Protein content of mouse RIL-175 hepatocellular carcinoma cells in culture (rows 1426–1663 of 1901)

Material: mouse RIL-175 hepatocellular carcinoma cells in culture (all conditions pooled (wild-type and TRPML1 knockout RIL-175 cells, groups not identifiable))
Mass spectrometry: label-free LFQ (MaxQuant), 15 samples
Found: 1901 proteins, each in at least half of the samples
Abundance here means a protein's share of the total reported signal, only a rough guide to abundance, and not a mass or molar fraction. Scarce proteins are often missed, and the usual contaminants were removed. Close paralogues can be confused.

Igfbp4 (Insulin-like growth factor-binding protein 4): 82 ppm, found in 9 of 15; Dynlrb1 (Dynein light chain roadblock-type 1): 82 ppm, found in 14 of 15; Prrc2a (Protein PRRC2A): 82 ppm, found in 13 of 15; Zfr (Zinc finger RNA-binding protein): 82 ppm; Ppp1cc (Serine/threonine-protein phosphatase PP1-gamma catalytic subunit): 82 ppm, found in 9 of 15; Grcc10 (Protein C10): 82 ppm, found in 10 of 15; Akap8 (A-kinase anchor protein 8): 82 ppm, found in 13 of 15; Glrx3 (Glutaredoxin-3): 81 ppm; Larp4 (La-related protein 4): 81 ppm, found in 13 of 15; Atp6v1c1 (V-type proton ATPase subunit C 1): 81 ppm; Larp7 (La-related protein 7): 81 ppm, found in 13 of 15; Copb1 (Coatomer subunit beta): 81 ppm; Stk24 (Serine/threonine-protein kinase 24): 81 ppm, found in 14 of 15; Aip (AH receptor-interacting protein): 81 ppm, found in 14 of 15; Ppm1b (Protein phosphatase 1B): 81 ppm, found in 12 of 15; Lmnb2 (Lamin-B2): 80 ppm, found in 9 of 15; Rae1 (mRNA export factor): 80 ppm; Asl (Argininosuccinate lyase): 80 ppm, found in 13 of 15; Atp6v0d1 (V-type proton ATPase subunit d 1): 80 ppm, found in 10 of 15; Aatf (Protein AATF): 80 ppm, found in 12 of 15; Vps29 (Vacuolar protein sorting-associated protein 29): 80 ppm, found in 10 of 15; Rrp1b (Ribosomal RNA processing protein 1 homolog B): 80 ppm; Naa10/Naa11 (N-alpha-acetyltransferase 10): 80 ppm, found in 13 of 15; Scfd1 (Sec1 family domain-containing protein 1): 80 ppm; Gigyf2 (GRB10-interacting GYF protein 2): 80 ppm, found in 14 of 15.
Bola1 (BolA-like protein 1): 80 ppm, found in 9 of 15; Rap1gds1 (Rap1 GTPase-GDP dissociation stimulator 1): 80 ppm, found in 10 of 15; Pfdn6 (Prefoldin subunit 6): 80 ppm, found in 9 of 15; Bax (Apoptosis regulator BAX): 80 ppm, found in 14 of 15; Utp14a (U3 small nucleolar RNA-associated protein 14 homolog A): 80 ppm, found in 13 of 15; Ctsz (Cathepsin Z): 79 ppm, found in 12 of 15; Wdr74 (WD repeat-containing protein 74): 79 ppm, found in 13 of 15; Sh3glb2 (Endophilin-B2): 79 ppm, found in 12 of 15; Pafah1b2 (Platelet-activating factor acetylhydrolase IB subunit alpha2): 79 ppm, found in 12 of 15; Ppp2cb (Serine/threonine-protein phosphatase 2A catalytic subunit beta isoform): 79 ppm, found in 14 of 15; Flot2 (Flotillin-2): 79 ppm, found in 14 of 15; Lsm8 (U6 snRNA-associated Sm-like protein LSm8): 79 ppm, found in 12 of 15; Sub1 (Activated RNA polymerase II transcriptional coactivator p15): 79 ppm, found in 10 of 15; Atad3a (ATPase family AAA domain-containing protein 3A): 79 ppm; Tial1 (Nucleolysin TIAR): 79 ppm, found in 13 of 15; Nans (N-acetylneuraminate-9-phosphate synthase): 79 ppm, found in 13 of 15; Nudt5 (ADP-sugar pyrophosphatase): 79 ppm, found in 12 of 15; Ndufs2 (NADH dehydrogenase [ubiquinone] iron-sulfur protein 2, mitochondrial): 78 ppm, found in 11 of 15; Cisd3 (CDGSH iron-sulfur domain-containing protein 3, mitochondrial): 78 ppm, found in 9 of 15; Sdcbp (Syntenin-1): 78 ppm; Abi1 (Abl interactor 1): 78 ppm, found in 14 of 15; Pqbp1 (Polyglutamine-binding protein 1): 78 ppm, found in 11 of 15; Mrpl40 (Large ribosomal subunit protein mL40): 78 ppm, found in 13 of 15; Rpa3 (Replication protein A 14 kDa subunit): 78 ppm, found in 11 of 15; Tax1bp1 (Tax1-binding protein 1 homolog): 78 ppm, found in 14 of 15.
Pmpca (Mitochondrial-processing peptidase subunit alpha): 78 ppm, found in 11 of 15; Pak1ip1 (p21-activated protein kinase-interacting protein 1): 78 ppm, found in 11 of 15; Cyp51a1 (Lanosterol 14-alpha demethylase): 78 ppm, found in 14 of 15; Ube2k (Ubiquitin-conjugating enzyme E2 K): 77 ppm, found in 11 of 15; Xrcc5 (X-ray repair cross-complementing protein 5): 77 ppm, found in 13 of 15; Rnpep (Aminopeptidase B): 77 ppm, found in 12 of 15; Tor1aip1 (Torsin-1A-interacting protein 1): 77 ppm, found in 12 of 15; Vta1 (Vacuolar protein sorting-associated protein VTA1 homolog): 77 ppm, found in 12 of 15; Ptgfrn (Prostaglandin F2 receptor negative regulator): 77 ppm, found in 10 of 15; Dnajb1 (DnaJ homolog subfamily B member 1): 77 ppm, found in 11 of 15; Acot2/Acot1 (Acyl-coenzyme A thioesterase 2, mitochondrial): 77 ppm, found in 11 of 15; Dap3 (Small ribosomal subunit protein mS29): 77 ppm, found in 12 of 15; Sfr1 (Swi5-dependent recombination DNA repair protein 1 homolog): 76 ppm, found in 9 of 15; Mrps27 (Small ribosomal subunit protein mS27): 76 ppm, found in 10 of 15; Ptgs2 (Prostaglandin G/H synthase 2): 76 ppm, found in 13 of 15; Pygb (Glycogen phosphorylase, brain form): 76 ppm, found in 11 of 15; Dnajc2 (DnaJ homolog subfamily C member 2): 76 ppm, found in 12 of 15; Ndufb8 (NADH dehydrogenase [ubiquinone] 1 beta subcomplex subunit 8, mitochondrial): 76 ppm, found in 13 of 15; Gnaq (Guanine nucleotide-binding protein G(q) subunit alpha): 75 ppm, found in 10 of 15; Vps4b (Vacuolar protein sorting-associated protein 4B): 75 ppm, found in 13 of 15; M6pr (Cation-dependent mannose-6-phosphate receptor): 75 ppm; Ubr4 (E3 ubiquitin-protein ligase UBR4): 75 ppm, found in 13 of 15; Nptn (Neuroplastin): 75 ppm, found in 11 of 15; Pum2 (Pumilio homolog 2): 75 ppm, found in 10 of 15; Ndufa6 (NADH dehydrogenase [ubiquinone] 1 alpha subcomplex subunit 6): 75 ppm, found in 14 of 15.
Alkbh5 (RNA demethylase ALKBH5): 75 ppm, found in 10 of 15; Cul3 (Cullin-3): 74 ppm, found in 11 of 15; Golga2 (Golgin subfamily A member 2): 74 ppm, found in 14 of 15; Mrpl15 (Large ribosomal subunit protein uL15m): 74 ppm, found in 12 of 15; Nup214 (Nuclear pore complex protein Nup214): 74 ppm; Nploc4 (Nuclear protein localization protein 4 homolog): 74 ppm, found in 12 of 15; Actr1b (Beta-centractin): 74 ppm, found in 11 of 15; Srp14 (Signal recognition particle 14 kDa protein): 74 ppm, found in 13 of 15; Kif23 (Kinesin-like protein KIF23): 73 ppm, found in 10 of 15; Ewsr1 (RNA-binding protein EWS): 73 ppm, found in 12 of 15; Mrpl41 (Large ribosomal subunit protein mL41): 73 ppm, found in 14 of 15; Ccar2 (Cell cycle and apoptosis regulator protein 2): 73 ppm, found in 14 of 15; Bcas2 (Pre-mRNA-splicing factor SPF27): 73 ppm, found in 14 of 15; Tubb2b (Tubulin beta-2B chain): 73 ppm, found in 12 of 15; Cryzl1 (Quinone oxidoreductase-like protein 1): 73 ppm, found in 11 of 15; Asah1 (Acid ceramidase): 73 ppm, found in 12 of 15; Mlec (Malectin): 72 ppm, found in 12 of 15; Imp4 (U3 small nucleolar ribonucleoprotein protein IMP4): 72 ppm, found in 11 of 15; Pitpna (Phosphatidylinositol transfer protein alpha isoform): 72 ppm, found in 8 of 15; Itpr3 (Inositol 1,4,5-trisphosphate-gated calcium channel ITPR3): 72 ppm, found in 13 of 15; Rai14 (Ankycorbin): 72 ppm; Pitpnb (Phosphatidylinositol transfer protein beta isoform): 72 ppm, found in 10 of 15; Dnajb11 (DnaJ homolog subfamily B member 11): 72 ppm, found in 12 of 15; Ttc1 (Tetratricopeptide repeat protein 1): 72 ppm, found in 10 of 15; Snx1 (Sorting nexin-1): 71 ppm, found in 13 of 15.
Ncapd2 (Condensin complex subunit 1): 71 ppm, found in 12 of 15; Mrpl45 (Large ribosomal subunit protein mL45): 71 ppm, found in 13 of 15; Gapvd1 (GTPase-activating protein and VPS9 domain-containing protein 1): 71 ppm, found in 11 of 15; Tsfm (Elongation factor Ts, mitochondrial): 71 ppm, found in 13 of 15; Nop16 (Nucleolar protein 16): 71 ppm, found in 14 of 15; Rprd1b (Regulation of nuclear pre-mRNA domain-containing protein 1B): 71 ppm; Kif2a (Kinesin-like protein KIF2A): 71 ppm, found in 14 of 15; Cip2a (Protein CIP2A): 70 ppm, found in 9 of 15; Nampt (Nicotinamide phosphoribosyltransferase): 70 ppm, found in 12 of 15; Cdh1 (Cadherin-1): 70 ppm, found in 10 of 15; Map1s (Microtubule-associated protein 1S): 70 ppm, found in 14 of 15; Gabarapl2 (Gamma-aminobutyric acid receptor-associated protein-like 2): 70 ppm, found in 13 of 15; Coro2a (Coronin-2A): 70 ppm, found in 8 of 15; Cops7a (COP9 signalosome complex subunit 7a): 70 ppm, found in 14 of 15; Ncoa5 (Nuclear receptor coactivator 5): 70 ppm; Polr1c (DNA-directed RNA polymerases I and III subunit RPAC1): 69 ppm, found in 14 of 15; Mapk3 (Mitogen-activated protein kinase 3): 69 ppm, found in 12 of 15; Plxnb2 (Plexin-B2): 69 ppm; Hm13 (Signal peptide peptidase): 69 ppm, found in 8 of 15; Hdgfl2 (Hepatoma-derived growth factor-related protein 2): 69 ppm, found in 10 of 15; Ssr4 (Translocon-associated protein subunit delta): 68 ppm, found in 12 of 15; Tra2a (Transformer-2 protein homolog alpha): 68 ppm, found in 10 of 15; Sart1 (U4/U6.U5 tri-snRNP-associated protein 1): 68 ppm, found in 14 of 15; Flot1 (Flotillin-1): 68 ppm, found in 10 of 15; Rab5a (Ras-related protein Rab-5A): 68 ppm, found in 13 of 15.
Ndufs3 (NADH dehydrogenase [ubiquinone] iron-sulfur protein 3, mitochondrial): 68 ppm, found in 13 of 15; Mat2b (Methionine adenosyltransferase 2 subunit beta): 68 ppm, found in 12 of 15; Cisd2 (CDGSH iron-sulfur domain-containing protein 2): 68 ppm, found in 12 of 15; Acbd3 (Golgi resident protein GCP60): 68 ppm; Abcd3 (ATP-binding cassette sub-family D member 3): 68 ppm, found in 10 of 15; Sar1b (Small COPII coat GTPase SAR1B): 68 ppm, found in 9 of 15; Me2 (NAD-dependent malic enzyme, mitochondrial): 67 ppm; Nfs1 (Cysteine desulfurase): 67 ppm, found in 11 of 15; Get3 (ATPase GET3): 67 ppm, found in 14 of 15; Ano6 (Anoctamin-6): 67 ppm, found in 8 of 15; Otud4 (OTU domain-containing protein 4): 67 ppm, found in 10 of 15; Eml4 (Echinoderm microtubule-associated protein-like 4): 67 ppm, found in 13 of 15; Rdh11 (Retinol dehydrogenase 11): 67 ppm, found in 13 of 15; Cnot1 (CCR4-NOT transcription complex subunit 1): 67 ppm, found in 13 of 15; Tbc1d15 (TBC1 domain family member 15): 66 ppm; S100a13 (Protein S100-A13): 66 ppm, found in 9 of 15; Tmx1 (Thioredoxin-related transmembrane protein 1): 66 ppm, found in 13 of 15; Fhl2 (Four and a half LIM domains protein 2): 66 ppm, found in 12 of 15; Uqcc2 (Ubiquinol-cytochrome c reductase complex assembly factor 2): 66 ppm, found in 8 of 15; Sephs1 (Selenide, water dikinase 1): 66 ppm, found in 13 of 15; Gaa (Lysosomal alpha-glucosidase): 66 ppm; Gatd3 (Glutamine amidotransferase-like class 1 domain-containing protein 3, mitochondrial): 66 ppm, found in 13 of 15; Znf207 (BUB3-interacting and GLEBS motif-containing protein ZNF207): 65 ppm, found in 8 of 15; Pdcd11 (Protein RRP5 homolog): 65 ppm; Guk1 (Guanylate kinase): 65 ppm, found in 10 of 15.
Apip (Methylthioribulose-1-phosphate dehydratase): 65 ppm, found in 10 of 15; Sec23a (Protein transport protein Sec23A): 65 ppm, found in 13 of 15; Pnpt1 (Polyribonucleotide nucleotidyltransferase 1, mitochondrial): 65 ppm, found in 14 of 15; Epha4 (Ephrin type-A receptor 4): 65 ppm, found in 12 of 15; Cyrib (CYFIP-related Rac1 interactor B): 64 ppm, found in 13 of 15; Dag1 (Dystroglycan 1): 64 ppm, found in 11 of 15; Glrx5 (Glutaredoxin-related protein 5, mitochondrial): 64 ppm, found in 13 of 15; Gtf2i (General transcription factor II-I): 64 ppm, found in 14 of 15; Mfge8 (Lactadherin): 64 ppm, found in 11 of 15; Cyp20a1 (Cytochrome P450 20A1): 64 ppm, found in 10 of 15; Dnajc8 (DnaJ homolog subfamily C member 8): 64 ppm, found in 10 of 15; Cbr1 (Carbonyl reductase [NADPH] 1): 64 ppm, found in 9 of 15; Mrto4 (mRNA turnover protein 4 homolog): 64 ppm, found in 14 of 15; Cpsf1 (Cleavage and polyadenylation specificity factor subunit 1): 64 ppm, found in 11 of 15; Ctcf (Transcriptional repressor CTCF): 63 ppm, found in 12 of 15; Nup37 (Nucleoporin Nup37): 63 ppm, found in 13 of 15; Pgap1 (GPI inositol-deacylase): 63 ppm, found in 13 of 15; Arl8b (ADP-ribosylation factor-like protein 8B): 63 ppm, found in 9 of 15; Arfgap2 (ADP-ribosylation factor GTPase-activating protein 2): 63 ppm, found in 14 of 15; Lss (Lanosterol synthase): 63 ppm, found in 11 of 15; Tsn (Translin): 63 ppm, found in 11 of 15; Smarca4 (SWI/SNF-related matrix-associated actin-dependent regulator of chromatin subfamily A member 4): 63 ppm, found in 14 of 15; Gtf2f1 (General transcription factor IIF subunit 1): 63 ppm, found in 10 of 15; Ddc (Aromatic-L-amino-acid decarboxylase): 63 ppm, found in 8 of 15; Rbm47 (RNA-binding protein 47): 62 ppm, found in 12 of 15.
Clpx (ATP-dependent clpX-like chaperone, mitochondrial): 62 ppm; Vps26a (Vacuolar protein sorting-associated protein 26A): 61 ppm, found in 10 of 15; Trip13 (Pachytene checkpoint protein 2 homolog): 61 ppm, found in 11 of 15; Rab21 (Ras-related protein Rab-21): 61 ppm, found in 10 of 15; Tnpo3 (Transportin-3): 61 ppm, found in 10 of 15; Ptges2 (Prostaglandin E synthase 2): 61 ppm, found in 9 of 15; Gorasp2 (Golgi reassembly-stacking protein 2): 61 ppm; Zmpste24 (CAAX prenyl protease 1 homolog): 61 ppm, found in 11 of 15; Prkaa1 (5'-AMP-activated protein kinase catalytic subunit alpha-1): 60 ppm, found in 12 of 15; Colgalt1 (Procollagen galactosyltransferase 1): 60 ppm, found in 14 of 15; Prxl2a (Peroxiredoxin-like 2A): 60 ppm, found in 13 of 15; Arpp19 (cAMP-regulated phosphoprotein 19): 60 ppm, found in 9 of 15; Rhog (Rho-related GTP-binding protein RhoG): 60 ppm, found in 12 of 15; Faf2 (FAS-associated factor 2): 60 ppm, found in 12 of 15; Itgb3 (Integrin beta-3): 60 ppm, found in 10 of 15; Add1 (Alpha-adducin): 60 ppm, found in 14 of 15; Ddx47 (Probable ATP-dependent RNA helicase DDX47): 60 ppm, found in 14 of 15; Exosc8 (Exosome complex component RRP43): 59 ppm, found in 14 of 15; Apeh (Acylamino-acid-releasing enzyme): 59 ppm, found in 12 of 15; Apool (MICOS complex subunit Mic27): 59 ppm, found in 13 of 15; Nup88 (Nuclear pore complex protein Nup88): 59 ppm, found in 13 of 15; Prkci (Protein kinase C iota type): 59 ppm, found in 8 of 15; Acot7 (Cytosolic acyl coenzyme A thioester hydrolase): 58 ppm, found in 12 of 15; Prune1 (Exopolyphosphatase PRUNE1): 58 ppm, found in 14 of 15; Txnrd1 (Thioredoxin reductase 1, cytoplasmic): 58 ppm, found in 11 of 15.
Stam2 (Signal transducing adapter molecule 2): 58 ppm, found in 13 of 15; Uhrf1 (E3 ubiquitin-protein ligase UHRF1): 58 ppm, found in 9 of 15; Rbm28 (RNA-binding protein 28): 58 ppm, found in 11 of 15; Ndufs5 (NADH dehydrogenase [ubiquinone] iron-sulfur protein 5): 58 ppm, found in 11 of 15; Ptpa (Serine/threonine-protein phosphatase 2A activator): 58 ppm, found in 10 of 15; Opa1 (Dynamin-like GTPase OPA1, mitochondrial): 58 ppm, found in 12 of 15; Ugp2 (UTP--glucose-1-phosphate uridylyltransferase): 58 ppm, found in 9 of 15; Dcaf13 (DDB1- and CUL4-associated factor 13): 58 ppm, found in 8 of 15; Arf6 (ADP-ribosylation factor 6): 58 ppm, found in 11 of 15; Grb2 (Growth factor receptor-bound protein 2): 58 ppm, found in 9 of 15; Eps15l1 (Epidermal growth factor receptor substrate 15-like 1): 58 ppm, found in 9 of 15; Sympk (Symplekin): 57 ppm, found in 10 of 15; Poglut2 (Protein O-glucosyltransferase 2): 57 ppm, found in 13 of 15; Bola2 (BolA-like protein 2): 57 ppm, found in 10 of 15; Ppan (Suppressor of SWI4 1 homolog): 57 ppm, found in 11 of 15; Praf2 (PRA1 family protein 2): 57 ppm, found in 12 of 15; Ethe1 (Persulfide dioxygenase ETHE1, mitochondrial): 57 ppm, found in 10 of 15; Dpf2 (Zinc finger protein ubi-d4): 57 ppm, found in 9 of 15; Dnajc7 (DnaJ homolog subfamily C member 7): 57 ppm, found in 13 of 15; F3 (Tissue factor): 57 ppm, found in 10 of 15; Smarcc1 (SWI/SNF complex subunit SMARCC1): 57 ppm, found in 13 of 15; Rheb (GTP-binding protein Rheb): 57 ppm, found in 10 of 15; Fn1 (Fibronectin): 57 ppm, found in 8 of 15; Nckap1 (Nck-associated protein 1): 56 ppm, found in 12 of 15; Bud31 (Protein BUD31 homolog): 56 ppm, found in 13 of 15.
Fxr2 (RNA-binding protein FXR2): 56 ppm, found in 9 of 15; Smchd1 (Structural maintenance of chromosomes flexible hinge domain-containing protein 1): 56 ppm, found in 14 of 15; Sec23ip (SEC23-interacting protein): 56 ppm, found in 13 of 15; Gns (N-acetylglucosamine-6-sulfatase): 56 ppm; Gba1 (Lysosomal acid glucosylceramidase): 55 ppm, found in 13 of 15; Ubl4a (Ubiquitin-like protein 4A): 55 ppm, found in 12 of 15; Pdlim7 (PDZ and LIM domain protein 7): 55 ppm; Slc7a1 (High affinity cationic amino acid transporter 1): 55 ppm, found in 8 of 15; Nub1 (NEDD8 ultimate buster 1): 55 ppm, found in 8 of 15; Map1lc3b (Microtubule-associated protein 1 light chain 3 beta): 55 ppm, found in 10 of 15; Ppp4r1 (Serine/threonine-protein phosphatase 4 regulatory subunit 1): 55 ppm, found in 11 of 15; Mrps18b (Small ribosomal subunit protein mS40): 55 ppm, found in 11 of 15; Tiprl (TIP41-like protein): 55 ppm, found in 8 of 15.